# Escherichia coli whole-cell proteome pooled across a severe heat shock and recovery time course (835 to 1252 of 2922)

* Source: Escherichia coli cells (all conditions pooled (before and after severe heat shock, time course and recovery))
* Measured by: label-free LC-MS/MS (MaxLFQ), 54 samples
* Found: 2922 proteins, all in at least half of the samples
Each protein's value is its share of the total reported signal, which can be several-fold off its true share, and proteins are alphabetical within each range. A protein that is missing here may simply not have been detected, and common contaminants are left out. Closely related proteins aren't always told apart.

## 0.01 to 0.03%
aceK (Isocitrate dehydrogenase kinase/phosphatase) [P11071]; adhP (Alcohol dehydrogenase, propanol-preferring) [P39451]; ahr (Aldehyde reductase Ahr) [P27250]; allB (Allantoinase) [P77671]; alsB (D-allose-binding periplasmic protein) [P39265]; ampC (Beta-lactamase) [P00811]; aphA (Class B acid phosphatase) [P0AE22]; argR (Arginine repressor) [P0A6D0]; aroA (3-phosphoshikimate 1-carboxyvinyltransferase) [P0A6D3]; aroH (Phospho-2-dehydro-3-deoxyheptonate aldolase, Trp-sensitive) [P00887]; asnA (Aspartate--ammonia ligase) [P00963]; azoR (FMN-dependent NADH:quinone oxidoreductase) [P41407]; betA (Oxygen-dependent choline dehydrogenase) [P17444].
betT (High-affinity choline transport protein) [P0ABC9]; bfr (Bacterioferritin) [P0ABD3]; bglA (6-phospho-beta-glucosidase BglA) [Q46829]; bioD2 (ATP-dependent dethiobiotin synthetase BioD 2) [P0A6E9]; blc (Outer membrane lipoprotein Blc) [P0A901]; btsT (Pyruvate/proton symporter BtsT) [P39396]; btuB (Vitamin B12 transporter BtuB) [P06129]; cadC (Transcriptional activator CadC) [P23890]; cdd (Cytidine deaminase) [P0ABF6]; cfa (Cyclopropane-fatty-acyl-phospholipid synthase) [P0A9H7]; chbB (PTS system N,N'-diacetylchitobiose-specific EIIB component) [P69795]; chbF (6-phospho-beta-glucosidase) [P17411]; chrR (Quinone reductase) [P0AGE6].
clsA (Cardiolipin synthase A) [P0A6H8]; cmoB (tRNA U34 carboxymethyltransferase) [P76291]; cnu (OriC-binding nucleoid-associated protein) [P64467]; cobB (NAD-dependent protein deacylase) [P75960]; copA (Copper-exporting P-type ATPase) [Q59385]; corC (Magnesium and cobalt efflux protein CorC) [P0AE78]; cpdB (2',3'-cyclic-nucleotide 2'-phosphodiesterase/3'-nucleotidase) [P08331]; cpoB (Cell division coordinator CpoB) [P45955]; creA (Protein CreA) [P0AE91]; csqR (HTH-type transcriptional repressor CsqR) [P32144]; cysB (HTH-type transcriptional regulator CysB) [P0A9F3]; cysH (Phosphoadenosine 5'-phosphosulfate reductase) [P17854]; cysI (Sulfite reductase [NADPH] hemoprotein beta-component) [P17846].
cysQ (3'(2'),5'-bisphosphate nucleotidase CysQ) [P22255]; dapB (4-hydroxy-tetrahydrodipicolinate reductase) [P04036]; dapE (Succinyl-diaminopimelate desuccinylase) [P0AED7]; dauA (C4-dicarboxylic acid transporter DauA) [P0AFR2]; dcp (Dipeptidyl carboxypeptidase) [P24171]; ddlA (D-alanine--D-alanine ligase A) [P0A6J8]; dhaK (PEP-dependent dihydroxyacetone kinase, dihydroxyacetone-binding subunit DhaK) [P76015]; dhaL (PEP-dependent dihydroxyacetone kinase, ADP-binding subunit DhaL) [P76014]; dmsB (Anaerobic dimethyl sulfoxide reductase chain B) [P18776]; dnaA (Chromosomal replication initiator protein DnaA) [P03004]; dnaN (Beta sliding clamp) [P0A988]; dusA (tRNA-dihydrouridine(20/20a) synthase) [P32695]; dxs (1-deoxy-D-xylulose-5-phosphate synthase) [P77488].
elbB (Glyoxalase ElbB) [P0ABU5]; emrA (Multidrug export protein EmrA) [P27303]; emtA (Endo-type membrane-bound lytic murein transglycosylase A) [P0C960]; epd (D-erythrose-4-phosphate dehydrogenase) [P0A9B6]; epmA (Elongation factor P--(R)-beta-lysine ligase) [P0A8N7]; etk (Tyrosine-protein kinase etk) [P38134]; eutC (Ethanolamine ammonia-lyase small subunit) [P19636]; exuR (Exu regulon transcriptional regulator) [P0ACL2]; fadL (Long-chain fatty acid transport protein) [P10384]; fbaB (Fructose-bisphosphate aldolase class 1) [P0A991]; fdnG (Formate dehydrogenase, nitrate-inducible, major subunit) [P24183]; fdoG (Formate dehydrogenase-O major subunit) [P32176]; fis (DNA-binding protein Fis) [P0A6R3].
fiu (Catecholate siderophore receptor Fiu) [P75780]; fnr (Fumarate and nitrate reduction regulatory protein) [P0A9E5]; folA (Dihydrofolate reductase) [P0ABQ4]; folD (Bifunctional protein FolD) [P24186]; folP (Dihydropteroate synthase) [P0AC13]; frmR (Transcriptional repressor FrmR) [P0AAP3]; fruK (1-phosphofructokinase) [P0AEW9]; ftnB (Bacterial non-heme ferritin-like protein) [P0A9A2]; ftsA (Cell division protein FtsA) [P0ABH0]; ftsE (Cell division ATP-binding protein FtsE) [P0A9R7]; fumC (Fumarate hydratase class II) [P05042]; gadA (Glutamate decarboxylase alpha) [P69908]; galM (Aldose 1-epimerase) [P0A9C3].
garL (5-keto-4-deoxy-D-glucarate aldolase) [P23522]; gcd (Quinoprotein glucose dehydrogenase) [P15877]; ggt (Glutathione hydrolase proenzyme) [P18956]; ghrA (Glyoxylate/hydroxypyruvate reductase A) [P75913]; glgC (Glucose-1-phosphate adenylyltransferase) [P0A6V1]; glgP (Glycogen phosphorylase) [P0AC86]; gloA (Lactoylglutathione lyase) [P0AC81]; gloC (Hydroxyacylglutathione hydrolase GloC) [P75849]; glpB (Anaerobic glycerol-3-phosphate dehydrogenase subunit B) [P13033]; glpT (Glycerol-3-phosphate transporter) [P08194]; glpX (Fructose-1,6-bisphosphatase 1 class 2) [P0A9C9]; gltD (Glutamate synthase [NADPH] small chain) [P09832]; gmk (Guanylate kinase) [P60546].
gntR (HTH-type transcriptional regulator GntR) [P0ACP5]; gph (Phosphoglycolate phosphatase) [P32662]; gpmB (Probable phosphoglycerate mutase GpmB) [P0A7A2]; gpr (L-glyceraldehyde 3-phosphate reductase) [Q46851]; gpt (Xanthine-guanine phosphoribosyltransferase) [P0A9M5]; gstA (Glutathione S-transferase GstA) [P0A9D2]; gstB (Glutathione S-transferase GstB) [P0ACA7]; gudD (Glucarate dehydratase) [P0AES2]; gudP (Probable galactarate/D-glucarate transporter GudP) [Q46916]; gudX (Glucarate dehydratase-related protein) [Q46915]; hdfR (HTH-type transcriptional regulator HdfR) [P0A8R9]; hemB (Delta-aminolevulinic acid dehydratase) [P0ACB2]; hemC (Porphobilinogen deaminase) [P06983].
hemG (Protoporphyrinogen IX dehydrogenase [quinone]) [P0ACB4]; hisB (Histidine biosynthesis bifunctional protein HisB) [P06987]; hisG (ATP phosphoribosyltransferase) [P60757]; hisJ (Histidine-binding periplasmic protein) [P0AEU0]; hslR (Heat shock protein 15) [P0ACG8]; htpX (Protease HtpX) [P23894]; htrL (Protein HtrL) [P25666]; hxpA (Hexitol phosphatase A) [P77625]; ibaG (Acid stress protein IbaG) [P0A9W6]; idi (Isopentenyl-diphosphate Delta-isomerase) [Q46822]; ilvD (Dihydroxy-acid dehydratase) [P05791]; intZ (Prophage integrase IntZ) [P76542]; ispH (4-hydroxy-3-methylbut-2-enyl diphosphate reductase) [P62623].
katE (Catalase HPII) [P21179]; kdsB (3-deoxy-manno-octulosonate cytidylyltransferase) [P04951]; kdsD (Arabinose 5-phosphate isomerase KdsD) [P45395]; ldcC (Constitutive lysine decarboxylase) [P52095]; lepB (Signal peptidase I) [P00803]; lexA (LexA repressor) [P0A7C2]; lit (Cell death peptidase) [P11072]; loiP (Metalloprotease LoiP) [P25894]; lolC (Lipoprotein-releasing system transmembrane protein LolC) [P0ADC3]; lolD (Lipoprotein-releasing system ATP-binding protein LolD) [P75957]; lpoA (Penicillin-binding protein activator LpoA) [P45464]; lpoB (Penicillin-binding protein activator LpoB) [P0AB38]; lptA (Lipopolysaccharide export system protein LptA) [P0ADV1].
lptG (Lipopolysaccharide export system permease protein LptG) [P0ADC6]; lpxD (UDP-3-O-(3-hydroxymyristoyl)glucosamine N-acyltransferase) [P21645]; lpxM (Lipid A biosynthesis myristoyltransferase) [P24205]; mak (Fructokinase) [P23917]; malG (Maltose/maltodextrin transport system permease protein MalG) [P68183]; malK (Maltose/maltodextrin import ATP-binding protein MalK) [P68187]; malQ (4-alpha-glucanotransferase) [P15977]; malT (HTH-type transcriptional regulator MalT) [P06993]; mdoD (Glucans biosynthesis protein D) [P40120]; mdoH (Glucans biosynthesis glucosyltransferase H) [P62517]; mdtE (Multidrug resistance protein MdtE) [P37636]; melA (Alpha-galactosidase) [P06720]; menE (2-succinylbenzoate--CoA ligase) [P37353].
metC (Cystathionine beta-lyase MetC) [P06721]; metH (Methionine synthase) [P13009]; metJ (Met repressor) [P0A8U6]; metN (Methionine import ATP-binding protein MetN) [P30750]; metQ (D-methionine-binding lipoprotein MetQ) [P28635]; mglA (Galactose/methyl galactoside import ATP-binding protein MglA) [P0AAG8]; miaA (tRNA dimethylallyltransferase) [P16384]; minC (Septum site-determining protein MinC) [P18196]; mioC (Protein MioC) [P03817]; mlaB (Intermembrane phospholipid transport system binding protein MlaB) [P64602]; mngB (Mannosylglycerate hydrolase) [P54746]; mnmA (tRNA-specific 2-thiouridylase MnmA) [P25745]; moaC (Cyclic pyranopterin monophosphate synthase) [P0A738].
moaE (Molybdopterin synthase catalytic subunit) [P30749]; modA (Molybdate-binding protein ModA) [P37329]; mppA (Periplasmic murein peptide-binding protein MppA) [P77348]; mprA (Transcriptional repressor MprA) [P0ACR9]; mrcA (Penicillin-binding protein 1A) [P02918]; mscM (Miniconductance mechanosensitive channel MscM) [P39285]; msrB (Peptide methionine sulfoxide reductase MsrB) [P0A746]; msrP (Protein-methionine-sulfoxide reductase catalytic subunit MsrP) [P76342]; murB (UDP-N-acetylenolpyruvoylglucosamine reductase) [P08373]; murC (UDP-N-acetylmuramate--L-alanine ligase) [P17952]; murE (UDP-N-acetylmuramoyl-L-alanyl-D-glutamate--2,6-diaminopimelate ligase) [P22188]; murQ (N-acetylmuramic acid 6-phosphate etherase) [P76535]; mutS (DNA mismatch repair protein MutS) [P23909].
nagA (N-acetylglucosamine-6-phosphate deacetylase) [P0AF18]; nagD (Ribonucleotide monophosphatase NagD) [P0AF24]; nagZ (Beta-hexosaminidase) [P75949]; nanE (Putative N-acetylmannosamine-6-phosphate 2-epimerase) [P0A761]; nanY (2,7-anhydro-N-acetylneuraminate hydratase) [P39353]; napA (Periplasmic nitrate reductase) [P33937]; narH (Respiratory nitrate reductase 1 beta chain) [P11349]; narP (Nitrate/nitrite response regulator protein NarP) [P31802]; nikA (Nickel-binding periplasmic protein) [P33590]; nlpD (Murein hydrolase activator NlpD) [P0ADA3]; nrdD (Anaerobic ribonucleoside-triphosphate reductase) [P28903]; nrdE (Ribonucleoside-diphosphate reductase 2 subunit alpha) [P39452]; nuoL (NADH-quinone oxidoreductase subunit L) [P33607].
ompF (Outer membrane porin F) [P02931]; ompT (Protease 7) [P09169]; oppC (Oligopeptide transport system permease protein OppC) [P0AFH6]; orn (Oligoribonuclease) [P0A784]; oxyR (DNA-binding transcriptional dual regulator OxyR) [P0ACQ4]; paaJ (3-oxoadipyl-CoA/3-oxo-5,6-dehydrosuberyl-CoA thiolase) [P0C7L2]; paaX (Transcriptional repressor PaaX) [P76086]; panB (3-methyl-2-oxobutanoate hydroxymethyltransferase) [P31057]; panZ (PanD regulatory factor) [P37613]; parC (DNA topoisomerase 4 subunit A) [P0AFI2]; parE (DNA topoisomerase 4 subunit B) [P20083]; pbpC (Penicillin-binding protein 1C) [P76577]; pdxK (Pyridoxine/pyridoxal/pyridoxamine kinase) [P40191].
pepE (Peptidase E) [P0A7C6]; phoU (Phosphate-specific transport system accessory protein PhoU) [P0A9K7]; pncA (Nicotinamidase) [P21369]; pncB (Nicotinate phosphoribosyltransferase) [P18133]; pntB (NAD(P) transhydrogenase subunit beta) [P0AB67]; ppiA (Peptidyl-prolyl cis-trans isomerase A) [P0AFL3]; pqiC (Intermembrane transport lipoprotein PqiC) [P0AB10]; preA (NAD-dependent dihydropyrimidine dehydrogenase subunit PreA) [P25889]; priB (Replication restart protein PriB) [P07013]; proB (Glutamate 5-kinase) [P0A7B5]; pspB (Phage shock protein B) [P0AFM9]; pssA (CDP-diacylglycerol--serine O-phosphatidyltransferase PssA) [P23830]; pstB (Phosphate import ATP-binding protein PstB) [P0AAH0].
ptrA (Protease 3) [P05458]; ptsP (Phosphoenolpyruvate-dependent phosphotransferase system) [P37177]; punC (Purine nucleoside transporter) [P37597]; purC (Phosphoribosylaminoimidazole-succinocarboxamide synthase) [P0A7D7]; purD (Phosphoribosylamine--glycine ligase) [P15640]; purH (Bifunctional purine biosynthesis protein PurH) [P15639]; purL (Phosphoribosylformylglycinamidine synthase) [P15254]; purR (HTH-type transcriptional repressor PurR) [P0ACP7]; purT (Formate-dependent phosphoribosylglycinamide formyltransferase) [P33221]; pyrB (Aspartate carbamoyltransferase catalytic subunit) [P0A786]; pyrD (Dihydroorotate dehydrogenase (quinone)) [P0A7E1]; pyrF (Orotidine 5'-phosphate decarboxylase) [P08244]; qmcA (Protein QmcA) [P0AA53].
queC (7-cyano-7-deazaguanine synthase) [P77756]; queE (7-carboxy-7-deazaguanine synthase) [P64554]; quuD (Prophage antitermination protein Q homolog QuuD) [Q47274]; rbsA (Ribose import ATP-binding protein RbsA) [P04983]; rbsK (Ribokinase) [P0A9J6]; rdgB (dITP/XTP pyrophosphatase) [P52061]; relA (GTP pyrophosphokinase) [P0AG20]; relB (Antitoxin RelB) [P0C079]; rffG (dTDP-glucose 4,6-dehydratase 2) [P27830]; rhlE (ATP-dependent RNA helicase RhlE) [P25888]; ribA (GTP cyclohydrolase-2) [P0A7I7]; rlmE (Ribosomal RNA large subunit methyltransferase E) [P0C0R7]; rlmF (Ribosomal RNA large subunit methyltransferase F) [P75782].
rlmH (Ribosomal RNA large subunit methyltransferase H) [P0A8I8]; rlmM (Ribosomal RNA large subunit methyltransferase M) [P0ADR6]; rlpA (Endolytic peptidoglycan transglycosylase RlpA) [P10100]; rluA (Dual-specificity RNA pseudouridine synthase RluA) [P0AA37]; rluF (Dual-specificity RNA pseudouridine synthase RluF) [P32684]; rng (Ribonuclease G) [P0A9J0]; rnt (Ribonuclease T) [P30014]; rob (Right origin-binding protein) [P0ACI0]; roxA (Ribosomal protein uL16 3-hydroxylase) [P27431]; rpe (Ribulose-phosphate 3-epimerase) [P0AG07]; rph (Truncated inactive ribonuclease PH) [P0CG19]; rpiB (Ribose-5-phosphate isomerase B) [P37351]; rpoE (ECF RNA polymerase sigma-E factor) [P0AGB6].
rseB (Sigma-E factor regulatory protein RseB) [P0AFX9]; rsmA (Ribosomal RNA small subunit methyltransferase A) [P06992]; rsmB (Ribosomal RNA small subunit methyltransferase B) [P36929]; rsmF (Ribosomal RNA small subunit methyltransferase F) [P76273]; rsmG (Ribosomal RNA small subunit methyltransferase G) [P0A6U5]; rsmH (Ribosomal RNA small subunit methyltransferase H) [P60390]; rsuA (Ribosomal small subunit pseudouridine synthase A) [P0AA43]; rsxA (Ion-translocating oxidoreductase complex subunit A) [P0A766]; ruvB (Holliday junction branch migration complex subunit RuvB) [P0A812]; sapD (Putrescine export system ATP-binding protein SapD) [P0AAH4]; sapF (Putrescine export system ATP-binding protein SapF) [P0AAH8]; sbcC (Nuclease SbcCD subunit C) [P13458]; sdaA (L-serine dehydratase 1) [P16095].
sdhD (Succinate dehydrogenase hydrophobic membrane anchor subunit) [P0AC44]; slyA (Transcriptional regulator SlyA) [P0A8W2]; smpB (SsrA-binding protein) [P0A832]; smrB (Ribosome rescue factor SmrB) [P0A8B2]; solA (N-methyl-L-tryptophan oxidase) [P40874]; speC (Constitutive ornithine decarboxylase) [P21169]; srlE (PTS system glucitol/sorbitol-specific EIIB component) [P56580]; sseA (3-mercaptopyruvate sulfurtransferase) [P31142]; sufB (Iron-sulfur cluster assembly protein SufB) [P77522]; sufD (Iron-sulfur cluster assembly protein SufD) [P77689]; tamB (Translocation and assembly module subunit TamB) [P39321]; tar (Methyl-accepting chemotaxis protein II) [P07017]; tas (Protein tas) [P0A9T4].
tatB (Sec-independent protein translocase protein TatB) [P69425]; tcyP (L-cystine transporter TcyP) [P77529]; tdcD (Propionate kinase) [P11868]; tdcG (L-serine dehydratase TdcG) [P42630]; tdk (Thymidine kinase) [P23331]; tehB (Tellurite methyltransferase) [P25397]; tesB (Acyl-CoA thioesterase 2) [P0AGG2]; thiL (Thiamine-monophosphate kinase) [P0AGG0]; thyA (Thymidylate synthase) [P0A884]; tldD (Metalloprotease TldD) [P0AGG8]; tmk (Thymidylate kinase) [P0A720]; tolA (Tol-Pal system protein TolA) [P19934]; tolC (Outer membrane protein TolC) [P02930].
tolQ (Tol-Pal system protein TolQ) [P0ABU9]; treA (Periplasmic trehalase) [P13482]; trhO (tRNA uridine(34) hydroxylase) [P24188]; trmA (tRNA/tmRNA (uracil-C(5))-methyltransferase) [P23003]; tsaC (Threonylcarbamoyl-AMP synthase) [P45748]; tsaE (tRNA threonylcarbamoyladenosine biosynthesis protein TsaE) [P0AF67]; tus (DNA replication terminus site-binding protein) [P16525]; tyrB (Aromatic-amino-acid aminotransferase) [P04693]; ubiG (Ubiquinone biosynthesis O-methyltransferase) [P17993]; ubiK (Ubiquinone biosynthesis accessory factor UbiK) [Q46868]; udk (Uridine kinase) [P0A8F4]; ugpB (sn-glycerol-3-phosphate-binding periplasmic protein UgpB) [P0AG80]; ulaR (HTH-type transcriptional regulator UlaR) [P0A9W0].
ushA (Protein UshA) [P07024]; uspD (Universal stress protein D) [P0AAB8]; uvrA (UvrABC system protein A) [P0A698]; uvrD (DNA helicase II) [P03018]; uxaC (Uronate isomerase) [P0A8G3]; waaB (Lipopolysaccharide 1,6-galactosyltransferase) [P27127]; waaG (Lipopolysaccharide glucosyltransferase WaaG) [P25740]; waaS (Lipopolysaccharide core biosynthesis protein WaaS) [P27126]; waaU (Putative lipopolysaccharide heptosyltransferase 4) [P27242]; wbbJ (Putative lipopolysaccharide biosynthesis O-acetyl transferase WbbJ) [P37750]; wcaK (Colanic acid biosynthesis protein WcaK) [P71242]; wecE (dTDP-4-amino-4,6-dideoxygalactose transaminase) [P27833]; wzzE (ECA polysaccharide chain length modulation protein) [P0AG00].
xthA (Exodeoxyribonuclease III) [P09030]; yaaA (DNA-binding and peroxide stress resistance protein YaaA) [P0A8I3]; yacL (UPF0231 protein YacL) [P0A8E5]; yadG (Uncharacterized ABC transporter ATP-binding protein YadG) [P36879]; yaeP (UPF0253 protein YaeP) [P0A8K5]; yaeR (Uncharacterized protein YaeR) [P52096]; yafJ (Putative glutamine amidotransferase YafJ) [Q47147]; yafV (Omega-amidase YafV) [Q47679]; yagU (Inner membrane protein YagU) [P0AAA1]; yaiL (Uncharacterized protein YaiL) [P51024]; yajD (Putative HNH nuclease YajD) [P0AAQ2]; yajL (Protein/nucleic acid deglycase 3) [Q46948]; yajO (1-deoxyxylulose-5-phosphate synthase YajO) [P77735].
ybcJ (Putative RNA-binding protein YbcJ) [P0AAS7]; ybdR (Uncharacterized zinc-type alcohol dehydrogenase-like protein YbdR) [P77316]; ybfF (Esterase YbfF) [P75736]; ybhA (Pyridoxal phosphate phosphatase YbhA) [P21829]; ybhC (Putative acyl-CoA thioester hydrolase YbhC) [P46130]; ybhG (UPF0194 membrane protein YbhG) [P75777]; ybiT (Probable ATP-binding protein YbiT) [P0A9U3]; ybiU (Uncharacterized protein YbiU) [P75791]; ybiV (Sugar phosphatase YbiV) [P75792]; ybjS (Uncharacterized protein YbjS) [P75821]; ybjX (Uncharacterized protein YbjX) [P75829]; ycbX (Uncharacterized protein YcbX) [P75863]; ycbZ (Putative Lon protease homolog) [P75867].
yccE (Uncharacterized protein YccE) [P36661]; yccF (Inner membrane protein YccF) [P0AB12]; yceB (Uncharacterized lipoprotein YceB) [P0AB26]; yceH (UPF0502 protein YceH) [P29217]; ycgL (Protein YcgL) [P0AB43]; ychN (Protein YchN) [P0AB52]; yciA (Acyl-CoA thioester hydrolase YciA) [P0A8Z0]; yciE (Protein YciE) [P21363]; yciF (Protein YciF) [P21362]; yciK (Uncharacterized oxidoreductase YciK) [P31808]; yciN (Protein YciN) [P0AB61]; ydbK (Probable pyruvate-flavodoxin oxidoreductase) [P52647]; ydcS (Bifunctional polyhydroxybutyrate synthase / ABC transporter periplasmic binding protein) [P76108].
ydcY (Uncharacterized protein YdcY) [P64455]; ydeI (Uncharacterized protein YdeI) [P31130]; ydhF (Oxidoreductase YdhF) [P76187]; ydiJ (D-2-hydroxyglutarate dehydrogenase) [P77748]; ydjY (Uncharacterized protein YdjY) [P76220]; yebF (Protein YebF) [P33219]; yebV (Uncharacterized protein YebV) [P64503]; yecF (Uncharacterized protein YecF) [P0AD07]; yedI (Inner membrane protein YedI) [P46125]; yeeZ (Protein YeeZ) [P0AD12]; yegP (UPF0339 protein YegP) [P76402]; yejK (Nucleoid-associated protein YejK) [P33920]; yfaY (NMN amidohydrolase-like protein YfaY) [P77808].
yfcL (Uncharacterized protein YfcL) [P64540]; yfdH (Prophage bactoprenol glucosyl transferase homolog) [P77293]; yfeC (Uncharacterized protein YfeC) [P0AD37]; yffB (Protein YffB) [P24178]; yffS (Uncharacterized protein YffS) [P76550]; yfiH (Purine nucleoside phosphorylase YfiH) [P33644]; ygeA (Broad specificity amino-acid racemase YgeA) [P03813]; yggN (Uncharacterized protein YggN) [P0ADS9]; yghU (Disulfide-bond oxidoreductase YghU) [Q46845]; ygiB (UPF0441 protein YgiB) [P0ADT2]; ygiM (Uncharacterized protein YgiM) [P0ADT8]; ygiV (Probable transcriptional regulator YgiV) [Q46866]; yhaM (UPF0597 protein YhaM) [P42626].
yhbO (Protein/nucleic acid deglycase 2) [P45470]; yhbS (Uncharacterized N-acetyltransferase YhbS) [P63417]; yhbW (Luciferase-like monooxygenase) [P0ADV5]; yheO (Uncharacterized protein YheO) [P64624]; yheS (Probable ATP-binding protein YheS) [P63389]; yhfA (Protein YhfA) [P0ADX1]; yhhW (Quercetin 2,3-dioxygenase) [P46852]; yhiI (Uncharacterized protein YhiI) [P37626]; yhjG (AsmA family protein YhjG) [P37645]; yhjJ (Protein YhjJ) [P37648]; yibQ (Uncharacterized protein YibQ) [P37691]; yibT (Uncharacterized protein YibT) [Q2M7R5]; yicH (AsmA family protein YicH) [P31433].
yigL (Pyridoxal phosphate phosphatase YigL) [P27848]; yihX (Alpha-D-glucose 1-phosphate phosphatase YihX) [P0A8Y3]; yiiM (Protein YiiM) [P32157]; yjaG (Uncharacterized protein YjaG) [P32680]; yjbR (Uncharacterized protein YjbR) [P0AF50]; yjdJ (Uncharacterized protein YjdJ) [P39274]; yjfJ (Uncharacterized protein YjfJ) [P0AF78]; yjgL (Uncharacterized protein YjgL) [P39336]; yjiA (Zinc chaperone YjiA) [P24203]; yjiN (Uncharacterized protein YjiN) [P39385]; yjiR (Uncharacterized HTH-type transcriptional regulator YjiR) [P39389]; yjjI (Uncharacterized protein YjjI) [P37342]; ykgG (Uncharacterized protein YkgG) [P77433].
ymdB (O-acetyl-ADP-ribose deacetylase) [P0A8D6]; ynfB (UPF0482 protein YnfB) [P76170]; ynfD (Uncharacterized protein YnfD) [P76172]; ynfE (Putative dimethyl sulfoxide reductase chain YnfE) [P77374]; ynjE (Thiosulfate sulfurtransferase YnjE) [P78067]; yoaF (Uncharacterized protein YoaF) [P64493]; yqcC (Uncharacterized protein YqcC) [Q46919]; yqgE (UPF0301 protein YqgE) [P0A8W5]; yqhD (NADPH-dependent aldehyde reductase YqhD) [Q46856]; yrdA (Protein YrdA) [P0A9W9]; ysgA (Putative carboxymethylenebutenolidase) [P56262]; ytfJ (Uncharacterized protein YtfJ) [P39187]; ytfQ (Galactofuranose-binding protein YtfQ) [P39325].
zipA (Cell division protein ZipA) [P77173]; zntA (Zinc/cadmium/lead-transporting P-type ATPase) [P37617].